# GCS1, Mannosyl-oligosaccharide glucosidase GCS1 in Arabidopsis thaliana

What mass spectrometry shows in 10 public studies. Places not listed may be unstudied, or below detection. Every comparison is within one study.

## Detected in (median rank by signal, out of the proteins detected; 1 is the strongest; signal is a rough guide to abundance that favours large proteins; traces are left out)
• root: #2800 of 6600 (3 studies, 2200 to 3800)
• seed: #3600 of 7800 (1 study)
• cell suspension culture: #3100 of 4800 (1 study)
• whole plant: #4500 of 8400 (2 studies, 2200 to 6900)

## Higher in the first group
• Cvi-0 vs Col-0, imbibed seeds, monosomal fraction — seeds of Arabidopsis thaliana accession Cvi-0 vs seeds of Arabidopsis thaliana accession Col-0 — 2.2× (n=3)

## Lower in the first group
• nitrogen starvation vs control with nitrogen, in atg5 knockout — Arabidopsis thaliana plants — 2.3× (n=4)
• nitrogen starvation vs control with nitrogen, in atg7 knockout — Arabidopsis thaliana plants — 13× (n=4)
• nitrogen starvation vs control with nitrogen, in atg8 nine-gene mutant — Arabidopsis thaliana plants — 2.2× (n=4)

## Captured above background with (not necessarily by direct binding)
• CASP1-TurboID vs cytosolic TurboID — streptavidin pull-downs from roots of Arabidopsis thaliana seedlings fed biotin — 74× (n=3)
• CASP1-TurboID vs plasma membrane TurboID (SYP122) — streptavidin pull-downs from roots of Arabidopsis thaliana seedlings fed biotin — quantified only in CASP1-TurboID (n=3)
• AHA-labelled click enrichment vs no-AHA control — click-enriched newly synthesized proteins from Arabidopsis thaliana seedlings — quantified only in AHA unstressed (n=4)